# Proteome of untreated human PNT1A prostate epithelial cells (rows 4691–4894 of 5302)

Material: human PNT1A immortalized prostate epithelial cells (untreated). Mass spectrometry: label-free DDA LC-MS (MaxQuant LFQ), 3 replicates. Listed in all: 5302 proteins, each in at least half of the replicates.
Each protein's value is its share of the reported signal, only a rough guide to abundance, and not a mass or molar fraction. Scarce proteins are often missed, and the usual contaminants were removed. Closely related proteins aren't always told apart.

gene	accession	protein	abundance (ppm)
GPAT4	Q86UL3	Glycerol-3-phosphate acyltransferase 4	4.2
SASS6	Q6UVJ0	Spindle assembly abnormal protein 6 homolog	4.2
NOP10	Q9NPE3	H/ACA ribonucleoprotein complex subunit 3	4.2
SMG5	Q9UPR3	Nonsense-mediated mRNA decay factor SMG5	4.2
STK25	O00506	Serine/threonine-protein kinase 25	4.2
TACSTD2	P09758	Tumor-associated calcium signal transducer 2	4.2
C1orf198	Q9H425	Uncharacterized protein C1orf198	4.2
RMND5A	Q9H871	E3 ubiquitin-protein transferase RMND5A	4.2
TBC1D4	O60343	TBC1 domain family member 4	4.2
USP16	Q9Y5T5	Ubiquitin carboxyl-terminal hydrolase 16	4.1
TNFRSF10B	O14763	Tumor necrosis factor receptor superfamily member 10B	4.1
VPS37B	Q9H9H4	Vacuolar protein sorting-associated protein 37B	4.1
RIN1	Q13671	Ras and Rab interactor 1	4.1
PRPF39	Q86UA1	Pre-mRNA-processing factor 39	4.1
ANAPC4	Q9UJX5	Anaphase-promoting complex subunit 4	4.1
MFN1	Q8IWA4	Mitofusin-1	4.1
MEAF6	Q9HAF1	Chromatin modification-related protein MEAF6	4.1
MRPS18C	Q9Y3D5	Small ribosomal subunit protein bS18m	4.1
POLR1G	O15446	DNA-directed RNA polymerase I subunit RPA34	4.1
TSPAN15	O95858	Tetraspanin-15	4.1
RALGAPB	Q86X10	Ral GTPase-activating protein subunit beta	4.1
TRAPPC1	Q9Y5R8	Trafficking protein particle complex subunit 1	4.1
SENP1	Q9P0U3	Sentrin-specific protease 1	4.1
SV2A	Q7L0J3	Synaptic vesicle glycoprotein 2A	4.1
CPNE7	Q9UBL6	Copine-7	4.1
RBM15B	Q8NDT2	Putative RNA-binding protein 15B	4.1
RASAL2	Q9UJF2	Ras GTPase-activating protein nGAP	4
TUT1	Q9H6E5	Speckle targeted PIP5K1A-regulated poly(A) polymerase	4
NCBP2AS2	Q69YL0	Protein NCBP2AS2	4
CDCA8	Q53HL2	Borealin	4
AGRN	O00468	Agrin	4
HOMER3	Q9NSC5	Homer protein homolog 3	4
CHM	P24386	Rab proteins geranylgeranyltransferase component A 1	4
ZFAND1	Q8TCF1	AN1-type zinc finger protein 1	4
CTSL	P07711	Procathepsin L	4
MED8	Q96G25	Mediator of RNA polymerase II transcription subunit 8	4
TBC1D24	Q9ULP9	TBC1 domain family member 24	4
AGTRAP	Q6RW13	Type-1 angiotensin II receptor-associated protein	4
MRFAP1	Q9Y605	MORF4 family-associated protein 1	4
XIAP	P98170	E3 ubiquitin-protein ligase XIAP	4
RAF1	P04049	RAF proto-oncogene serine/threonine-protein kinase	4
SYF2	O95926	Pre-mRNA-splicing factor SYF2	4
WIPI2	Q9Y4P8	WD repeat domain phosphoinositide-interacting protein 2	4
HIRIP3	Q9BW71	HIRA-interacting protein 3	4
TFCP2	Q12800	Alpha-globin transcription factor CP2	4
USF1	P22415	Upstream stimulatory factor 1	4
ZNF503	Q96F45	Zinc finger protein 503	4
QPCTL	Q9NXS2	Glutaminyl-peptide cyclotransferase-like protein	4
HEATR5A	Q86XA9	HEAT repeat-containing protein 5A	4
ZMYM4	Q5VZL5	Zinc finger MYM-type protein 4	4
FAM120B	Q96EK7	Constitutive coactivator of peroxisome proliferator-activated receptor gamma	4
DAXX	Q9UER7	Death domain-associated protein 6	4
SLX9	Q9NSI2	Ribosome biogenesis protein SLX9 homolog	4
KIFC3	Q9BVG8	Kinesin-like protein KIFC3	3.9
ZNF800	Q2TB10	Zinc finger protein 800	3.9
ARHGAP23	Q9P227	Rho GTPase-activating protein 23	3.9
FAM210A	Q96ND0	Protein FAM210A	3.9
KIFAP3	Q92845	Kinesin-associated protein 3	3.9
HMGXB4	Q9UGU5	HMG domain-containing protein 4	3.9
CLP1	Q92989	Polyribonucleotide 5'-hydroxyl-kinase Clp1	3.9
SLC30A1	Q9Y6M5	Proton-coupled zinc antiporter SLC30A1	3.9
CEP44	Q9C0F1	Centrosomal protein of 44 kDa	3.9
RMC1	Q96DM3	Regulator of MON1-CCZ1 complex	3.9
INPP4A	Q96PE3	Inositol polyphosphate-4-phosphatase type I A	3.9
MIEN1	Q9BRT3	Migration and invasion enhancer 1	3.9
RFTN1	Q14699	Raftlin	3.9
VMA12	Q8N511	Vacuolar ATPase assembly protein VMA12	3.9
ARID1B	Q8NFD5	AT-rich interactive domain-containing protein 1B	3.9
MED10	Q9BTT4	Mediator of RNA polymerase II transcription subunit 10	3.9
SYNRG	Q9UMZ2	Synergin gamma	3.9
SLC25A19	Q9HC21	Mitochondrial thiamine pyrophosphate carrier	3.9
TGFBI	Q15582	Transforming growth factor-beta-induced protein ig-h3	3.9
SMARCAL1	Q9NZC9	SWI/SNF-related matrix-associated actin-dependent regulator of chromatin subfamily A-like protein 1	3.9
DNAJC21	Q5F1R6	DnaJ homolog subfamily C member 21	3.9
TDP2	O95551	Tyrosyl-DNA phosphodiesterase 2	3.9
ATP6V0D2	Q8N8Y2	V-type proton ATPase subunit d 2	3.8
SLC25A33/SLC25A36	Q9BSK2	Solute carrier family 25 member 33	3.8
TRMT2A	Q8IZ69	tRNA (uracil-5-)-methyltransferase homolog A	3.8
CDC20	Q12834	Cell division cycle protein 20 homolog	3.8
DOCK9	Q9BZ29	Dedicator of cytokinesis protein 9	3.8
ARMCX3	Q9UH62	Armadillo repeat-containing X-linked protein 3	3.8
JAGN1	Q8N5M9	Protein jagunal homolog 1	3.8
COBLL1	Q53SF7	Cordon-bleu protein-like 1	3.8
ACY1	Q03154	Aminoacylase-1	3.8
DOCK1	Q14185	Dedicator of cytokinesis protein 1	3.8
IFT140	Q96RY7	Intraflagellar transport protein 140 homolog	3.8
REEP3	Q6NUK4	Receptor expression-enhancing protein 3	3.8
MED13	Q9UHV7	Mediator of RNA polymerase II transcription subunit 13	3.8
XPO4	Q9C0E2	Exportin-4	3.8
DTNBP1	Q96EV8	Dysbindin	3.8
TXNDC15	Q96J42	Thioredoxin domain-containing protein 15	3.8
GOLPH3L	Q9H4A5	Golgi phosphoprotein 3-like	3.8
PHKB	Q93100	Phosphorylase b kinase regulatory subunit beta	3.8
TRPT1	Q86TN4	tRNA 2'-phosphotransferase 1	3.8
ANKRD52	Q8NB46	Serine/threonine-protein phosphatase 6 regulatory ankyrin repeat subunit C	3.8
KIF3C	O14782	Kinesin-like protein KIF3C	3.8
EMC10	Q5UCC4	ER membrane protein complex subunit 10	3.8
HYCC1	Q9BYI3	Hyccin	3.8
CENPT	Q96BT3	Centromere protein T	3.7
PLGRKT	Q9HBL7	Plasminogen receptor (KT)	3.7
VEZF1	Q14119	Vascular endothelial zinc finger 1	3.7
POLR1E	Q9GZS1	DNA-directed RNA polymerase I subunit RPA49	3.7
TBC1D2B	Q9UPU7	TBC1 domain family member 2B	3.7
SMAD4	Q13485	Mothers against decapentaplegic homolog 4	3.7
VPS41	P49754	Vacuolar protein sorting-associated protein 41 homolog	3.7
SCAI	Q8N9R8	Protein SCAI	3.7
RPF1	Q9H9Y2	Ribosome production factor 1	3.7
SCARB1	Q8WTV0	Scavenger receptor class B member 1	3.7
BRAP	Q7Z569	BRCA1-associated protein	3.7
SLC25A32	Q9H2D1	Solute carrier family 25 member 32	3.7
AVEN	Q9NQS1	Cell death regulator Aven	3.7
NSMCE3	Q96MG7	Non-structural maintenance of chromosomes element 3 homolog	3.7
DENND10/DENND10P1	Q8TCE6	DENN domain-containing protein 10	3.7
NMNAT1	Q9HAN9	Nicotinamide/nicotinic acid mononucleotide adenylyltransferase 1	3.7
GATD1	Q8NB37	Glutamine amidotransferase-like class 1 domain-containing protein 1	3.7
CDCA2	Q69YH5	Cell division cycle-associated protein 2	3.7
RAB29	O14966	Ras-related protein Rab-7L1	3.7
PPP1R21	Q6ZMI0	Protein phosphatase 1 regulatory subunit 21	3.6
SARDH	Q9UL12	Sarcosine dehydrogenase, mitochondrial	3.6
CEP43	O95684	Centrosomal protein 43	3.6
MLST8	Q9BVC4	Target of rapamycin complex subunit LST8	3.6
RIPK2	O43353	Receptor-interacting serine/threonine-protein kinase 2	3.6
FAM133B/FAM133A	Q5BKY9	Protein FAM133B	3.6
PRKD2	Q9BZL6	Serine/threonine-protein kinase D2	3.6
RMND1	Q9NWS8	Required for meiotic nuclear division protein 1 homolog	3.6
KIF1A	Q12756	Kinesin-like protein KIF1A	3.6
GTF2H2C/GTF2H2	Q6P1K8	General transcription factor IIH subunit 2-like protein	3.6
UBN2	Q6ZU65	Ubinuclein-2	3.6
COQ5	Q5HYK3	2-methoxy-6-polyprenyl-1,4-benzoquinol methylase, mitochondrial	3.6
C12orf57	Q99622	Protein C10	3.6
STAT5A	P42229	Signal transducer and activator of transcription 5A	3.5
GCSH	P23434	Glycine cleavage system H protein, mitochondrial	3.5
MBD4	O95243	Methyl-CpG-binding domain protein 4	3.5
RBM45	Q8IUH3	RNA-binding protein 45	3.5
USP34	Q70CQ2	Ubiquitin carboxyl-terminal hydrolase 34	3.5
MGRN1	O60291	E3 ubiquitin-protein ligase MGRN1	3.5
PINX1	Q96BK5	PIN2/TERF1-interacting telomerase inhibitor 1	3.5
COPRS	Q9NQ92	Coordinator of PRMT5 and differentiation stimulator	3.5
MPP2	Q14168	MAGUK p55 subfamily member 2	3.5
CDC42EP4	Q9H3Q1	Cdc42 effector protein 4	3.5
GOLM1	Q8NBJ4	Golgi membrane protein 1	3.5
VANGL1	Q8TAA9	Vang-like protein 1	3.5
MIOS	Q9NXC5	GATOR2 complex protein MIOS	3.5
AAR2	Q9Y312	Protein AAR2 homolog	3.5
CCZ1/CCZ1B	P86791	Vacuolar fusion protein CCZ1 homolog	3.5
EOGT	Q5NDL2	EGF domain-specific O-linked N-acetylglucosamine transferase	3.4
USP48	Q86UV5	Ubiquitin carboxyl-terminal hydrolase 48	3.4
SMPD1	P17405	Sphingomyelin phosphodiesterase	3.4
H1-4	P10412	Histone H1.4	3.4
BLOC1S4	Q9NUP1	Biogenesis of lysosome-related organelles complex 1 subunit 4	3.4
FAM210B	Q96KR6	Protein FAM210B, mitochondrial	3.4
MIF4GD	A9UHW6	MIF4G domain-containing protein	3.4
TSPAN6	O43657	Tetraspanin-6	3.4
ZDHHC20	Q5W0Z9	Palmitoyltransferase ZDHHC20	3.4
TMED8	Q6PL24	Protein TMED8	3.4
RBM7	Q9Y580	RNA-binding protein 7	3.4
NCKIPSD	Q9NZQ3	NCK-interacting protein with SH3 domain	3.4
BRD8	Q9H0E9	Bromodomain-containing protein 8	3.4
GALNT1	Q10472	Polypeptide N-acetylgalactosaminyltransferase 1	3.4
VPS8	Q8N3P4	Vacuolar protein sorting-associated protein 8 homolog	3.4
RB1CC1	Q8TDY2	RB1-inducible coiled-coil protein 1	3.4
FITM2	Q8N6M3	Acyl-coenzyme A diphosphatase FITM2	3.4
CCNA2	P20248	Cyclin-A2	3.4
PASK	Q96RG2	PAS domain-containing serine/threonine-protein kinase	3.3
METTL14	Q9HCE5	N(6)-adenosine-methyltransferase non-catalytic subunit METTL14	3.3
COMMD5	Q9GZQ3	COMM domain-containing protein 5	3.3
TCTN3	Q6NUS6	Tectonic-3	3.3
GORASP1	Q9BQQ3	Golgi reassembly-stacking protein 1	3.3
ALG6	Q9Y672	Dolichyl pyrophosphate Man9GlcNAc2 alpha-1,3-glucosyltransferase	3.3
EHBP1L1	Q8N3D4	EH domain-binding protein 1-like protein 1	3.3
RBM5	P52756	RNA-binding protein 5	3.3
KDM1B	Q8NB78	Lysine-specific histone demethylase 2	3.3
RAPGEF1	Q13905	Rap guanine nucleotide exchange factor 1	3.3
C17orf75	Q9HAS0	Protein Njmu-R1	3.3
FNDC3A	Q9Y2H6	Fibronectin type-III domain-containing protein 3A	3.3
FCHSD1	Q86WN1	F-BAR and double SH3 domains protein 1	3.3
ARHGEF18	Q6ZSZ5	Rho guanine nucleotide exchange factor 18	3.3
MGMT	P16455	Methylated-DNA--protein-cysteine methyltransferase	3.3
POLR3F	Q9H1D9	DNA-directed RNA polymerase III subunit RPC6	3.3
CDK19	Q9BWU1	Cyclin-dependent kinase 19	3.2
INIP	Q9NRY2	SOSS complex subunit C	3.2
ZNF460	Q14592	Zinc finger protein 460	3.2
BCR	P11274	Breakpoint cluster region protein	3.2
NCAM2	O15394	Neural cell adhesion molecule 2	3.2
ABCD1	P33897	ATP-binding cassette sub-family D member 1	3.2
LMF1	Q96S06	Lipase maturation factor 1	3.2
MYD88	Q99836	Myeloid differentiation primary response protein MyD88	3.2
AVL9	Q8NBF6	Late secretory pathway protein AVL9 homolog	3.2
DPH1	Q9BZG8	2-(3-amino-3-carboxypropyl)histidine synthase subunit 1	3.2
ZNF579	Q8NAF0	Zinc finger protein 579	3.2
TOE1	Q96GM8	Target of EGR1 protein 1	3.2
HSP90AA4P	Q58FG1	Putative heat shock protein HSP 90-alpha A4	3.2
DHX35	Q9H5Z1	Probable ATP-dependent RNA helicase DHX35	3.2
EPS8	Q12929	Epidermal growth factor receptor kinase substrate 8	3.2
SRSF4	Q08170	Serine/arginine-rich splicing factor 4	3.2
TJAP1	Q5JTD0	Tight junction-associated protein 1	3.2
TIMM21	Q9BVV7	Mitochondrial import inner membrane translocase subunit Tim21	3.2
FBXO30	Q8TB52	F-box only protein 30	3.2
PHF23	Q9BUL5	PHD finger protein 23	3.2
PEX6	Q13608	Peroxisomal ATPase PEX6	3.2
SMG7	Q92540	Nonsense-mediated mRNA decay factor SMG7	3.2
SPG21	Q9NZD8	Maspardin	3.2
ITPRIP	Q8IWB1	Inositol 1,4,5-trisphosphate receptor-interacting protein	3.2
RNASET2	O00584	Ribonuclease T2	3.2